## sgg Protein kinase shaggy in Drosophila melanogaster [P18431]

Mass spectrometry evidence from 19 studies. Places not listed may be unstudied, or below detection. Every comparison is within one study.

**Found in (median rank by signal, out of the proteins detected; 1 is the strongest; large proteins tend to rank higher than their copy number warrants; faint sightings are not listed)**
- head; #330 of 4600 (4 studies, 170 to 610)
- S2R+ cells; #870 of 4200 (1 study)
- preblastoderm embryo extract; #760 of 2500 (1 study)
- testis; #1300 of 5700 (1 study)
- prepupa; #1600 of 6900 (1 study)
- midgut; #840 of 1900 (2 studies, 820 to 860)
- whole body; #1200 of 3100 (3 studies, 1100 to 1200)
- embryo; #990 of 1600 (1 study)
- S2 cells (Drosophila melanogaster with Cricket paralysis virus); #940 of 1400 (1 study)
- larva; #1900 of 5100 (2 studies, 1700 to 2000)
- flight muscle; #1300 of 2200 (1 study)

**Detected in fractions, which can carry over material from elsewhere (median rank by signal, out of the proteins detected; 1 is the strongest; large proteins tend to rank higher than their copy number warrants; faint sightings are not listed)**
- brain, mitochondria; #220 of 2000 (1 study)
- L2-4 cells, soluble nuclear extract; #950 of 3800 (1 study)
- L2-4 cells, chromatin; #960 of 3400 (1 study)

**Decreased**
- salm knockdown vs wild type — indirect flight muscles of adult Drosophila melanogaster — 1.8x (n=2)

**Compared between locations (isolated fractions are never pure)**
- jump muscle vs flight muscle — Drosophila melanogaster — 1.8x lower (n=2)